# Importin subunit alpha (KPNA3) in Macaca fascicularis

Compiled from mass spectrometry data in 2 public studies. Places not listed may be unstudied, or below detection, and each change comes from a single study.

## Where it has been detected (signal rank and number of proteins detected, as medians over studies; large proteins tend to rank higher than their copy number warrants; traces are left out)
* cerebral cortex | rank 2200 of 5300 (1 study)
* spinal cord | rank 2500 of 5200 (1 study)
* liver | rank 2600 of 4300 (1 study)